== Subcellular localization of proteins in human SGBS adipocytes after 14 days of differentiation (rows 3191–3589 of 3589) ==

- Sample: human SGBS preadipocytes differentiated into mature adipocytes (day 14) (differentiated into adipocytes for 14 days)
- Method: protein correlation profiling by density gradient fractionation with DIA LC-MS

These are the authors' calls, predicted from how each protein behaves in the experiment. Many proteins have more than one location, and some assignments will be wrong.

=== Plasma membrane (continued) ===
- SLC1A3 [A0A087WT87]
- SLC1A5 [Q15758]
- SLC30A6 [Q6NXT4]: annotated in UniProt as Golgi
- SLC39A6 [Q13433]
- SLC3A2 [P08195]
- SLC44A1 [Q8WWI5]
- SLC7A6 [Q92536]
- SLC9A1 [P19634]
- SMCR8 [Q8TEV9]: annotated in UniProt as cytoplasm and nucleus
- SNAP23 [O00161]
- SNTB1 [Q13884]
- SNTB2 [Q13425]
- SOD3 [P08294]
- SPHK2 [Q9NRA0]: annotated in UniProt as cytoplasm and nucleus
- SPNS1 [Q9H2V7]: annotated in UniProt as lysosome and mitochondrion
- SQLE [Q14534]: annotated in UniProt as microsome membrane and endoplasmic reticulum
- STOM [P27105]
- STX11 [O75558]
- STX17 [P56962]: annotated in UniProt as endoplasmic reticulum and smooth endoplasmic reticulum membrane
- STX2 [P32856]
- STX4 [Q12846]
- STXBP3 [O00186]
- SYNCRIP [O60506]: annotated in UniProt as cytoplasm and microsome
- TENM4 [Q6N022]
- TLCD1 [Q96CP7]
- TMEM119 [Q4V9L6]
- TMEM59 [Q9BXS4]
- TNFRSF10B [O14763]
- TNS1 [A0A2R8Y4T1]
- TPP1 [O14773]: annotated in UniProt as lysosome and melanosome
- TXLNG [Q9NUQ3]: annotated in UniProt as nucleus and cytoplasm
- UBL3 [O95164]
- UTRN [P46939]
- VANGL1 [Q8TAA9]
- YES1 [P07947]
- ZDHHC5 [Q9C0B5]

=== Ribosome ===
- ABCE1 [P61221]
- ABCF1 [Q8NE71]
- ABCF2 [Q9UG63]
- ABI2 [A0A0C4DG21]
- ADD1 [P35611]
- ADD3 [Q9UEY8]
- AIMP2 [Q13155]
- AKAP13 [Q12802]
- ANAPC10 [Q9UM13]
- ANAPC16 [Q96DE5]
- ANAPC7 [Q9UJX3]
- ANKH [Q9HCJ1]: annotated in UniProt as cell membrane
- ANKRD27 [Q96NW4]
- ANKZF1 [Q9H8Y5]
- APEX1 [P27695]
- APTX [Q7Z2E3]
- ARAP1 [Q96P48]
- ARHGEF2 [A0A5F9ZI21]
- ARRDC1 [Q5T370]
- ASCC1 [A0A5F9ZHP1]
- ASCC2 [Q9H1I8]: annotated in UniProt as nucleus
- ASCC3 [Q8N3C0]
- B3GNTL1 [Q67FW5]
- BASP1 [P80723]: annotated in UniProt as cell membrane and cell projection
- BNIP2 [Q12982]
- BRAP [Q7Z569]
- BTBD1 [Q9H0C5]
- BTF3 [P20290]
- BYSL [Q13895]
- BZW1 [Q7L1Q6]
- BZW2 [Q9Y6E2]
- C8orf33 [A0A3B3IT54]
- CCDC124 [Q96CT7]
- CELF1 [Q92879]
- CGGBP1 [Q9UFW8]: annotated in UniProt as nucleus
- CIRBP [Q14011]
- CLASP1 [Q7Z460]
- CLASP2 [O75122]
- CLIP2 [Q9UDT6]
- CMTM3 [Q96MX0]: annotated in UniProt as membrane
- CMTM7 [Q96FZ5]: annotated in UniProt as membrane
- COL28A1 [Q2UY09]: annotated in UniProt as secreted and extracellular space
- CORO1C [Q9ULV4]
- CORO2B [Q9UQ03]
- CRYBG1 [Q9Y4K1]
- CSNK1D [P48730]
- DAP [P51397]
- DARS1 [P14868]
- DCP1B [Q8IZD4]
- DDX20 [Q9UHI6]
- DDX3X [A0A0D9SF53]
- DDX55 [Q8NHQ9]: annotated in UniProt as nucleus and nucleoplasm
- DDX6 [P26196]
- DEPDC5 [A0A2R8Y5K9]
- DICER1 [Q9UPY3]
- DLG5 [Q8TDM6]
- DNAJC21 [Q5F1R6]
- DOCK1 [Q14185]
- DOCK5 [Q9H7D0]
- DUSP12 [Q9UNI6]
- EEF1E1 [O43324]
- EEF2 [P13639]
- EEFSEC [P57772]
- EIF1AD [Q8N9N8]: annotated in UniProt as nucleus
- EIF1AY [O14602]
- EIF1B [O60739]
- EIF2A [Q9BY44]
- EIF2AK2 [P19525]
- EIF2AK4 [Q9P2K8]
- EIF2B1 [Q14232]
- EIF2B2 [P49770]
- EIF2B3 [Q9NR50]
- EIF2B4 [Q9UI10]
- EIF2B5 [A0A3B3IUB1]
- EIF2D [P41214]
- EIF2S1 [P05198]
- EIF2S2 [P20042]
- EIF2S3 [P41091]
- EIF3A [Q14152]
- EIF3B [P55884]
- EIF3C [Q99613]
- EIF3E [P60228]
- EIF3F [O00303]
- EIF3G [O75821]
- EIF3I [Q13347]
- EIF3J [O75822]
- EIF3K [Q9UBQ5]
- EIF3L [Q9Y262]
- EIF3M [Q7L2H7]
- EIF4A1 [P60842]
- EIF4A2 [Q14240]
- EIF4B [P23588]
- EIF4E [P06730]
- EIF4G1 [Q04637]
- EIF4G3 [A0A0U1RQK7]
- EIF6 [P56537]
- EIPR1 [Q53HC9]: annotated in UniProt as Golgi
- EML1 [A0A3B3IU69]
- EML3 [Q32P44]
- EPRS1 [P07814]
- ERI1 [Q8IV48]
- FARSA [Q9Y285]
- FARSB [Q9NSD9]
- FAU [P62861]
- FBXO45 [P0C2W1]: annotated in UniProt as secreted and postsynaptic cell membrane
- FKBP3 [Q00688]: annotated in UniProt as nucleus
- FMNL2 [Q96PY5]
- FRYL [O94915]
- FTH1 [P02794]
- FTL [P02792]
- GEMIN2 [A0A3B3IU42]
- GEMIN4 [P57678]
- GEMIN5 [Q8TEQ6]
- GEMIN6 [Q8WXD5]
- GEMIN7 [Q9H840]
- GEMIN8 [Q9NWZ8]
- GOLT1B [Q9Y3E0]: annotated in UniProt as Golgi
- GPR180 [Q86V85]: annotated in UniProt as membrane
- GRN [P28799]: annotated in UniProt as secreted and lysosome
- GRWD1 [Q9BQ67]: annotated in UniProt as nucleus and nucleolus
- HDLBP [A0A024R4E5]
- HERC2 [O95714]
- HNRNPD [Q14103]
- HSPA14 [Q0VDF9]
- HTATIP2 [Q9BUP3]
- IFRD1 [O00458]
- IFRD2 [Q12894]
- IFT46 [A0A5F9ZH13]
- IGF2BP3 [O00425]
- KICS2 [Q96MD2]: annotated in UniProt as lysosome
- KIF2A [A0A6Q8PFA6]
- KRT8 [P05787]
- LANCL2 [Q9NS86]
- LARP1 [Q6PKG0]
- LARP1B [A0A3B3ISF0]
- LENG9 [A0A087WVD1]
- LRRC47 [Q8N1G4]
- LSM14A [A0A140TA76]
- LSM14B [Q9BX40]
- LTN1 [O94822]
- LUZP1 [Q86V48]
- MAML3 [Q96JK9]: annotated in UniProt as nucleus
- MAP1B [P46821]
- MAP1LC3A [Q9H492]
- MAP1LC3B [Q9GZQ8]
- MAP1S [Q66K74]
- MAP7D1 [Q3KQU3]
- MARK2 [Q7KZI7]
- MARS1 [P56192]
- METAP1 [P53582]
- METTL16 [Q86W50]
- MIB1 [Q86YT6]
- MID1 [A0A6Q8PF94]
- MINK1 [Q8N4C8]
- MIOS [Q9NXC5]: annotated in UniProt as lysosome
- MORF4L2 [Q15014]: annotated in UniProt as nucleus
- MOV10 [Q9HCE1]
- MTHFD1 [P11586]
- MTHFSD [Q2M296]
- MTM1 [Q13496]
- MTMR1 [Q13613]
- MTMR9 [Q96QG7]
- MVP [Q14764]
- MYCBP2 [A0A499FJI4]
- NAA30 [Q147X3]
- NAA35 [Q5VZE5]
- NAA38 [A0A0B4J297]
- NAV1 [A0A0A0MRJ3]
- NAV3 [A0A2R8YFX5]
- NBR1 [Q14596]
- NCALD [P61601]
- NCL [P19338]
- NCOA4 [Q13772]
- NEDD1 [Q8NHV4]
- NMT1 [P30419]
- NMT2 [O60551]
- NOB1 [Q9ULX3]: annotated in UniProt as nucleus
- NPRL2 [Q8WTW4]: annotated in UniProt as lysosome
- NSMCE1 [Q8WV22]: annotated in UniProt as nucleus and chromosome
- NSUN2 [Q08J23]
- NTPCR [Q5TDF0]
- NUMB [P49757]: annotated in UniProt as cell membrane and endosome membrane
- NUMBL [A0A0C4DGH3]
- OPHN1 [O60890]
- OTUD3 [Q5T2D3]
- PARP4 [Q9UKK3]
- PATL1 [Q86TB9]
- PCM1 [A0A5H1ZRS1]
- PCNT [O95613]
- PDAP1 [Q13442]
- PDCD4 [Q53EL6]
- PDZD11 [Q5EBL8]
- PEAR1 [Q5VY43]: annotated in UniProt as cell membrane and cell projection
- PHETA1 [Q8N4B1]
- PLCB3 [Q01970]
- PLEKHA5 [Q9HAU0]
- PLK1 [P53350]
- PNO1 [Q9NRX1]: annotated in UniProt as nucleus and nucleolus
- PRKRA [O75569]
- PRMT7 [A0A6Q8PFP4]
- PRRC1 [Q96M27]
- PSMB10 [P40306]
- PSTPIP2 [Q9H939]
- PTK2 [Q05397]
- PURA [Q00577]: annotated in UniProt as nucleus
- PURB [Q96QR8]: annotated in UniProt as nucleus
- QARS1 [P47897]
- R3HDM4 [Q96D70]: annotated in UniProt as nucleus
- RAB11FIP1 [Q6WKZ4]
- RAB3GAP2 [Q9H2M9]
- RACK1 [P63244]
- RAE1 [P78406]
- RARS1 [P54136]
- RASSF3 [A0A1B0GUG6]
- RBM3 [P98179]
- RBM4 [Q9BWF3]
- RCC2 [Q9P258]
- RECQL [P46063]: annotated in UniProt as nucleus
- RHOBTB3 [O94955]: annotated in UniProt as Golgi
- RIF1 [Q5UIP0]
- RIOK1 [Q9BRS2]
- RIOK3 [O14730]
- RPAP3 [Q9H6T3]
- RPL10A [P62906]
- RPL12 [P30050]
- RPL13 [P26373]
- RPL13A [P40429]
- RPL14 [P50914]
- RPL15 [P61313]
- RPL17 [A0A087WXM6]
- RPL19 [P84098]
- RPL21 [P46778]
- RPL22 [P35268]
- RPL22L1 [Q6P5R6]
- RPL23 [P62829]
- RPL23A [P62750]
- RPL24 [P83731]
- RPL26 [P61254]
- RPL26L1 [Q9UNX3]
- RPL27 [P61353]
- RPL27A [P46776]
- RPL28 [P46779]
- RPL29 [A0A3B3ITT5]
- RPL3 [P39023]
- RPL30 [P62888]
- RPL32 [P62910]
- RPL34 [P49207]
- RPL35 [P42766]
- RPL35A [P18077]
- RPL36A [P83881]
- RPL36AL [Q969Q0]
- RPL37 [P61927]
- RPL37A [P61513]
- RPL38 [P63173]
- RPL4 [P36578]
- RPL5 [P46777]
- RPL6 [Q02878]
- RPL7 [P18124]
- RPL7A [P62424]
- RPL8 [P62917]
- RPL9 [P32969]
- RPLP0 [P05388]
- RPLP2 [P05387]
- RPS10 [P46783]
- RPS12 [P25398]
- RPS13 [P62277]
- RPS14 [A0A2R8Y811]
- RPS15 [P62841]
- RPS15A [P62244]
- RPS16 [P62249]
- RPS17 [P08708]
- RPS18 [P62269]
- RPS19 [P39019]
- RPS2 [P15880]
- RPS20 [P60866]
- RPS21 [P63220]
- RPS23 [P62266]
- RPS24 [A0A2R8Y849]
- RPS25 [P62851]
- RPS26 [P62854]
- RPS27 [P42677]
- RPS27L [Q71UM5]
- RPS28 [P62857]
- RPS29 [P62273]
- RPS3 [P23396]
- RPS3A [P61247]
- RPS4X [P62701]
- RPS4Y1 [P22090]
- RPS5 [P46782]
- RPS6 [P62753]
- RPS7 [P62081]
- RPS8 [P62241]
- RPS9 [P46781]
- RUSC2 [Q8N2Y8]
- S100A10 [P60903]
- SBF1 [O95248]
- SBF2 [A0A6Q8PH13]
- SEH1L [Q96EE3]: annotated in UniProt as chromosome and centromere
- SERBP1 [Q8NC51]
- SERF2 [P84101]
- SETD3 [Q86TU7]
- SHOC2 [Q9UQ13]
- SKIC2 [Q15477]
- SKIC3 [Q6PGP7]
- SKIC8 [Q9GZS3]
- SLC7A5 [Q01650]: annotated in UniProt as apical cell membrane and cell membrane
- SLFN5 [Q08AF3]
- SMAD5 [Q99717]
- SPATS2L [Q9NUQ6]
- SPIRE1 [Q08AE8]
- SPRYD3 [Q8NCJ5]
- SRPK1 [Q96SB4]
- SRSF3 [P84103]
- SRSF5 [Q13243]: annotated in UniProt as nucleus
- SRSF6 [A0A590UJK4]
- STAU1 [O95793]
- STAU2 [Q9NUL3]
- SUB1 [P53999]: annotated in UniProt as nucleus
- SYNGR1 [O43759]
- SZT2 [Q5T011]: annotated in UniProt as lysosome and peroxisome
- TAOK1 [Q7L7X3]
- TARBP2 [Q15633]
- TBC1D5 [Q92609]
- TCF25 [Q9BQ70]
- TEP1 [Q99973]: annotated in UniProt as nucleus and chromosome
- THYN1 [Q9P016]: annotated in UniProt as nucleus
- TMEM184B [A0A0J9YYJ3]
- TPP2 [P29144]
- TRIM25 [Q14258]
- TRIM32 [Q13049]
- TRIM56 [Q9BRZ2]
- TRIP4 [Q15650]
- TRMT10A [Q8TBZ6]: annotated in UniProt as nucleus and nucleolus
- TRPT1 [Q86TN4]
- TSR1 [Q2NL82]: annotated in UniProt as nucleus and nucleolus
- TSR3 [Q9UJK0]
- TTI2 [Q6NXR4]
- TUBG1 [P23258]
- TUBGCP3 [Q96CW5]
- TUBGCP4 [Q9UGJ1]
- TUBGCP5 [A0A087X1Z1]
- TUT7 [Q5VYS8]
- UPF2 [Q9HAU5]
- URI1 [O94763]
- USP40 [Q9NVE5]
- UXT [Q9UBK9]
- VAT1 [Q99536]
- WDR19 [Q8NEZ3]
- WDR24 [Q96S15]: annotated in UniProt as lysosome
- WDR59 [Q6PJI9]: annotated in UniProt as lysosome
- WWC2 [Q6AWC2]
- XRCC5 [P13010]: annotated in UniProt as nucleus and nucleolus
- XRCC6 [P12956]
- XRN1 [Q8IZH2]
- YBX1 [P67809]
- YBX3 [P16989]
- YIPF2 [Q9BWQ6]: annotated in UniProt as Golgi and late endosome membrane
- YTHDC2 [Q9H6S0]
- ZCRB1 [Q8TBF4]: annotated in UniProt as nucleus and nucleoplasm
- ZNF346 [Q9UL40]
- ZNF622 [Q969S3]
- ZNF787 [Q6DD87]: annotated in UniProt as nucleus
- ZNRF2 [Q8NHG8]